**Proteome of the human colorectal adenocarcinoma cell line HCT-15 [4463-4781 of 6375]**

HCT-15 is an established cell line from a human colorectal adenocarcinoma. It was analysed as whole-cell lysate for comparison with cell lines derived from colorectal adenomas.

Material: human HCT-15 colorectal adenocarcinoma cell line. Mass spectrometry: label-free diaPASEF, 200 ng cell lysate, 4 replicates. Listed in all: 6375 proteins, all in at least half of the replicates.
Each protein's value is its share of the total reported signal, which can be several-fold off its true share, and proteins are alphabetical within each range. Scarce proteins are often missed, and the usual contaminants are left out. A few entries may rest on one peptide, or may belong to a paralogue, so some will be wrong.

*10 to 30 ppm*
ABAT 4-aminobutyrate aminotransferase, mitochondrial
ABCC4 ATP-binding cassette sub-family C member 4
ACSL1 Long-chain-fatty-acid--CoA ligase 1
ADGRL1 Adhesion G protein-coupled receptor L1
AGL Glycogen debranching enzyme
AKAP9 A-kinase anchor protein 9
AMOTL1 Angiomotin-like protein 1
ANLN Anillin
AP1M1 AP-1 complex subunit mu-1
AP3B1 AP-3 complex subunit beta-1
ARHGEF12 Rho guanine nucleotide exchange factor 12
ARL1 ADP-ribosylation factor-like protein 1
ARSD Arylsulfatase D
ASXL2 Putative Polycomb group protein ASXL2
AXL Tyrosine-protein kinase receptor UFO
AZGP1 Zinc-alpha-2-glycoprotein
BCAT2 Branched-chain-amino-acid aminotransferase, mitochondrial
BRD9 Bromodomain-containing protein 9
BTN2A1 Butyrophilin subfamily 2 member A1
CALML4 Calmodulin-like protein 4
CCDC28B Coiled-coil domain-containing protein 28B
CHFR E3 ubiquitin-protein ligase CHFR
CHMP2A Charged multivesicular body protein 2a
CHMP3 Charged multivesicular body protein 3
CMSS1 Protein CMSS1
COL17A1 Collagen alpha-1(XVII) chain
COPB1 Coatomer subunit beta
COQ3 Ubiquinone biosynthesis O-methyltransferase, mitochondrial
CPPED1 Serine/threonine-protein phosphatase CPPED1
CRYBG3 Very large A-kinase anchor protein
CSNK1G3 Casein kinase I isoform gamma-3
CTDSPL2 CTD small phosphatase-like protein 2
CYB5R1 NADH-cytochrome b5 reductase 1
DCAF13 DDB1- and CUL4-associated factor 13
DDX18 ATP-dependent RNA helicase DDX18
DIP2B Disco-interacting protein 2 homolog B
DNAJC1 DnaJ homolog subfamily C member 1
DOCK7 Dedicator of cytokinesis protein 7
DPH3 Diphthamide biosynthesis protein 3
EFR3A Protein EFR3 homolog A
EGR1 Early growth response protein 1
EIF2A Eukaryotic translation initiation factor 2A
ELOA3D
ELP3 Elongator complex protein 3
EMB Embigin
EMC1 ER membrane protein complex subunit 1
EPHB2 Ephrin type-B receptor 2
EPPK1 Epiplakin
ERAL1 GTPase Era, mitochondrial
ERCC5 DNA excision repair protein ERCC-5
ETF1 Eukaryotic peptide chain release factor subunit 1
EXOC7 Exocyst complex component 7
EXOSC7 Exosome complex component RRP42
FAM120A Constitutive coactivator of PPAR-gamma-like protein 1
FAM167A Protein FAM167A
FAM170A Protein FAM170A
FAM76A Protein FAM76A
FAM83B Protein FAM83B
FARP1 FERM, ARHGEF and pleckstrin domain-containing protein 1
FBRS Fibrosin
FLAD1 FAD synthase
GHITM Growth hormone-inducible transmembrane protein
GLRX2 Glutaredoxin-2, mitochondrial
GLTP Glycolipid transfer protein
GNAO1 Guanine nucleotide-binding protein G(o) subunit alpha
GNPNAT1 Glucosamine 6-phosphate N-acetyltransferase
GTF2E2 Transcription initiation factor IIE subunit beta
GTF3C6 General transcription factor 3C polypeptide 6
HAUS3 HAUS augmin-like complex subunit 3
HHEX Hematopoietically-expressed homeobox protein HHEX
HMCES Abasic site processing protein HMCES
HNRNPCL3/HNRNPCL1/HNRNPCL4 Heterogeneous nuclear ribonucleoprotein C-like 3
HOXA10 Homeobox protein Hox-A10
HUWE1 E3 ubiquitin-protein ligase HUWE1
HYLS1 Centriolar and ciliogenesis-associated protein HYLS1
IFT43 Intraflagellar transport protein 43 homolog
IGF1R Insulin-like growth factor 1 receptor
INSC Protein inscuteable homolog
INTS13 Integrator complex subunit 13
ITCH E3 ubiquitin-protein ligase Itchy homolog
JCHAIN Immunoglobulin J chain
KIDINS220 Kinase D-interacting substrate of 220 kDa
KIF19 Kinesin-like protein KIF19
KIZ Centrosomal protein kizuna
KLF13 Krueppel-like factor 13
LCN2 Neutrophil gelatinase-associated lipocalin
LIAS Lipoyl synthase, mitochondrial
LIMS1 LIM and senescent cell antigen-like-containing domain protein 1
LIN37 Protein lin-37 homolog
LLGL1 Lethal(2) giant larvae protein homolog 1
LMTK2 Serine/threonine-protein kinase LMTK2
LPCAT1 Lysophosphatidylcholine acyltransferase 1
LPCAT2 Lysophosphatidylcholine acyltransferase 2
LRP1 Prolow-density lipoprotein receptor-related protein 1
LSS Lanosterol synthase
LYPLAL1 Lysophospholipase-like protein 1
MACROH2A1 Core histone macro-H2A.1
MAK16 Protein MAK16 homolog
MAN1B1 Endoplasmic reticulum mannosyl-oligosaccharide 1,2-alpha-mannosidase
MANEA Glycoprotein endo-alpha-1,2-mannosidase
MAPK3 Mitogen-activated protein kinase 3
MED19 Mediator of RNA polymerase II transcription subunit 19
MIB2 E3 ubiquitin-protein ligase MIB2
MISP3 MISP family member 3
MRPL33 Large ribosomal subunit protein bL33m
MTFR1 Mitochondrial fission regulator 1
MTO1 5-taurinomethyluridine-[tRNA] synthase subunit MTO1, mitochondrial
MVB12A Multivesicular body subunit 12A
NCAPD2 Condensin complex subunit 1
NDUFA13 NADH dehydrogenase [ubiquinone] 1 alpha subcomplex subunit 13
NFAT5 Nuclear factor of activated T-cells 5
NIFK MKI67 FHA domain-interacting nucleolar phosphoprotein
NMNAT3 Nicotinamide/nicotinic acid mononucleotide adenylyltransferase 3
NPAT Protein NPAT
NUP88 Nuclear pore complex protein Nup88
ORMDL2/ORMDL1 ORM1-like protein 2
PAPSS2 Bifunctional 3'-phosphoadenosine 5'-phosphosulfate synthase 2
PARP4 Protein mono-ADP-ribosyltransferase PARP4
PDE8A High affinity cAMP-specific and IBMX-insensitive 3',5'-cyclic phosphodiesterase 8A
PHACTR2 Phosphatase and actin regulator 2
PIGS GPI-anchor transamidase component PIGS
PLGRKT Plasminogen receptor (KT)
PLXNA1 Plexin-A1
POLD2 DNA polymerase delta subunit 2
PRKCA Protein kinase C alpha type
PRPF38B Pre-mRNA-splicing factor 38B
PRPF39 Pre-mRNA-processing factor 39
PSMG2 Proteasome assembly chaperone 2
PTPN2 Tyrosine-protein phosphatase non-receptor type 2
RAB11FIP3 Rab11 family-interacting protein 3
RAB13 Ras-related protein Rab-13
RAB4B Ras-related protein Rab-4B
RABGEF1 Rab5 GDP/GTP exchange factor
RBBP8NL RBBP8 N-terminal-like protein
RHOF Rho-related GTP-binding protein RhoF
RIN1 Ras and Rab interactor 1
RPIA Ribose-5-phosphate isomerase
RPL22L1 Ribosomal protein eL22-like
SAC3D1 SAC3 domain-containing protein 1
SCRN2 Secernin-2
SFT2D2 Vesicle transport protein SFT2B
SLC12A4 Solute carrier family 12 member 4
SLC12A7 Solute carrier family 12 member 7
SLC25A1 Tricarboxylate transport protein, mitochondrial
SLX9 Ribosome biogenesis protein SLX9 homolog
SMC2 Structural maintenance of chromosomes protein 2
SMIM1 Small integral membrane protein 1
SMIM14 Small integral membrane protein 14
SRFBP1 Serum response factor-binding protein 1
STT3B Dolichyl-diphosphooligosaccharide--protein glycosyltransferase subunit STT3B
STX17 Syntaxin-17
SULT1A3/SULT1A4 Sulfotransferase 1A3
SULT2B1 Sulfotransferase 2B1
SYMPK Symplekin
TAOK1 Serine/threonine-protein kinase TAO1
TBC1D10A TBC1 domain family member 10A
TBC1D24 TBC1 domain family member 24
TBL3 Transducin beta-like protein 3
TEN1 CST complex subunit TEN1
TLN2 Talin-2
TMED10 Transmembrane emp24 domain-containing protein 10
TMEM248 Transmembrane protein 248
TSKU Tsukushi
TSPAN9 Tetraspanin-9
TTC5 Tetratricopeptide repeat protein 5
TTC9 Tetratricopeptide repeat protein 9A
TTN Titin
TWF1 Twinfilin-1
UBIAD1 UbiA prenyltransferase domain-containing protein 1
USP39 Ubiquitin carboxyl-terminal hydrolase 39
WAPL Wings apart-like protein homolog
WASHC4 WASH complex subunit 4
WDR70 WD repeat-containing protein 70
WDR81 WD repeat-containing protein 81
ZC3HC1 Zinc finger C3HC-type protein 1
ZDHHC13 Palmitoyltransferase ZDHHC13
ZFYVE16 Zinc finger FYVE domain-containing protein 16
ZMAT3 Zinc finger matrin-type protein 3
ZMPSTE24 CAAX prenyl protease 1 homolog
ZNF524 Zinc finger protein 524
ZNF766 Zinc finger protein 766

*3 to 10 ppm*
AAAS Aladin
ARID2 AT-rich interactive domain-containing protein 2
ARL6IP1 ADP-ribosylation factor-like protein 6-interacting protein 1
ARPC1A Actin-related protein 2/3 complex subunit 1A
ATAD2B ATPase family AAA domain-containing protein 2B
B4GAT1 Beta-1,4-glucuronyltransferase 1
BAP1 Ubiquitin carboxyl-terminal hydrolase BAP1
BCKDHA 2-oxoisovalerate dehydrogenase subunit alpha, mitochondrial
BPGM Bisphosphoglycerate mutase
BTBD2 BTB/POZ domain-containing protein 2
C12orf60 Uncharacterized protein C12orf60
C6orf120 UPF0669 protein C6orf120
CARS2 Probable cysteine--tRNA ligase, mitochondrial
CBFA2T3 Protein CBFA2T3
CCDC126 Coiled-coil domain-containing protein 126
CCP110 Centriolar coiled-coil protein of 110 kDa
CD82 CD82 antigen
CD99
CDC25C M-phase inducer phosphatase 3
CDC40 Pre-mRNA-processing factor 17
CEP83 Centrosomal protein of 83 kDa
CHMP4C Charged multivesicular body protein 4c
COL6A2 Collagen alpha-2(VI) chain
COPS7A COP9 signalosome complex subunit 7a
COQ5 2-methoxy-6-polyprenyl-1,4-benzoquinol methylase, mitochondrial
COX11 Cytochrome c oxidase assembly protein COX11, mitochondrial
CSNK1A1 Casein kinase I isoform alpha
CSPG5 Chondroitin sulfate proteoglycan 5
CTNNA2 Catenin alpha-2
CYHR1
DARS2 Aspartate--tRNA ligase, mitochondrial
DHX16 Pre-mRNA-splicing factor ATP-dependent RNA helicase DHX16
DIMT1 Dimethyladenosine transferase
DNAJC21 DnaJ homolog subfamily C member 21
DOCK9 Dedicator of cytokinesis protein 9
DPM1 Dolichol-phosphate mannosyltransferase subunit 1
DYNLT1 Dynein light chain Tctex-type 1
ECM1 Extracellular matrix protein 1
EPHA1 Ephrin type-A receptor 1
EXOSC9 Exosome complex component RRP45
EYA3 Protein phosphatase EYA3
FAM110A Protein FAM110A
FAM98A Protein FAM98A
FCGR1A High affinity immunoglobulin gamma Fc receptor I
FCHO2 F-BAR domain only protein 2
FKBP8 Peptidyl-prolyl cis-trans isomerase FKBP8
FOXP1 Forkhead box protein P1
FRMD8 FERM domain-containing protein 8
GADD45A Growth arrest and DNA damage-inducible protein GADD45 alpha
GTF3C1 General transcription factor 3C polypeptide 1
HAUS6 HAUS augmin-like complex subunit 6
HNRNPLL Heterogeneous nuclear ribonucleoprotein L-like
HOXB9 Homeobox protein Hox-B9
IARS
IDH3B Isocitrate dehydrogenase [NAD] subunit beta, mitochondrial
IL27RA Interleukin-27 receptor subunit alpha
IL6ST Interleukin-6 receptor subunit beta
IPO8 Importin-8
IPO9 Importin-9
JTB Protein JTB
KPNA1 Importin subunit alpha-5
LACTB Serine beta-lactamase-like protein LACTB, mitochondrial
MANBAL Protein MANBAL
MAP4K4 Mitogen-activated protein kinase kinase kinase kinase 4
MAPKAPK3 MAP kinase-activated protein kinase 3
MARK2 Serine/threonine-protein kinase MARK2
MBLAC2 Acyl-coenzyme A thioesterase MBLAC2
MEX3C RNA-binding E3 ubiquitin-protein ligase MEX3C
MIER3 Mesoderm induction early response protein 3
MRPL27 Large ribosomal subunit protein bL27m
MTHFS 5-formyltetrahydrofolate cyclo-ligase
NACA4P Putative nascent polypeptide-associated complex subunit alpha-like protein
NDUFAF5 Arginine-hydroxylase NDUFAF5, mitochondrial
NECAP1 Adaptin ear-binding coat-associated protein 1
NFKB1 Nuclear factor NF-kappa-B p105 subunit
NKIRAS1 NF-kappa-B inhibitor-interacting Ras-like protein 1
NOP58 Nucleolar protein 58
NPDC1 Neural proliferation differentiation and control protein 1
NSUN5 28S rRNA (cytosine-C(5))-methyltransferase
OAF Out at first protein homolog
OARD1 ADP-ribose glycohydrolase OARD1
PACC1 Proton-activated chloride channel
PATJ InaD-like protein
PAX2 Paired box protein Pax-2
PAXBP1 PAX3- and PAX7-binding protein 1
PCIF1 mRNA (2'-O-methyladenosine-N(6)-)-methyltransferase
PDF Peptide deformylase, mitochondrial
PDZD8 PDZ domain-containing protein 8
PFKL ATP-dependent 6-phosphofructokinase, liver type
PHF21A PHD finger protein 21A
PHYKPL 5-phosphohydroxy-L-lysine phospho-lyase
PI4KA Phosphatidylinositol 4-kinase alpha
PLA2G12A Group XIIA secretory phospholipase A2
PLAU Urokinase-type plasminogen activator
PLEKHA5 Pleckstrin homology domain-containing family A member 5
PPP2R5D Serine/threonine-protein phosphatase 2A 56 kDa regulatory subunit delta isoform
PRIM2 DNA primase large subunit
PTTG1 Securin
PXDN Peroxidasin homolog
RAB24 Ras-related protein Rab-24
RAB29 Ras-related protein Rab-7L1
RABL2A/RABL2B Rab-like protein 2A
RETSAT All-trans-retinol 13,14-reductase
RP9 Retinitis pigmentosa 9 protein
RUNX1 Runt-related transcription factor 1
SCYL2 SCY1-like protein 2
SEC11A Signal peptidase complex catalytic subunit SEC11A
SEC63 Translocation protein SEC63 homolog
SFXN3 Sideroflexin-3
SH3BP4 SH3 domain-binding protein 4
SHPK Sedoheptulokinase
SNX4 Sorting nexin-4
SPNS1 Protein spinster homolog 1
SRF Serum response factor
SSH3 Protein phosphatase Slingshot homolog 3
STARD3NL STARD3 N-terminal-like protein
STBD1 Starch-binding domain-containing protein 1
STING1 Stimulator of interferon genes protein
SUCO SUN domain-containing ossification factor
SUPT6H Transcription elongation factor SPT6
SYT7 Synaptotagmin-7
TAF5 Transcription initiation factor TFIID subunit 5
TBC1D10B TBC1 domain family member 10B
TESMIN Tesmin
THOC6 THO complex subunit 6
TIMM29 Mitochondrial import inner membrane translocase subunit Tim29
TMEM43 Transmembrane protein 43
TNFRSF11A Tumor necrosis factor receptor superfamily member 11A
TNIK TRAF2 and NCK-interacting protein kinase
TOE1 Target of EGR1 protein 1
TSKS Testis-specific serine kinase substrate
UAP1L1 UDP-N-acetylhexosamine pyrophosphorylase-like protein 1
UBE4A Ubiquitin conjugation factor E4 A
USP36 Ubiquitin carboxyl-terminal hydrolase 36
VPS8 Vacuolar protein sorting-associated protein 8 homolog
YBEY Endoribonuclease YbeY
ZNF608 Zinc finger protein 608
ZNF638 Zinc finger protein 638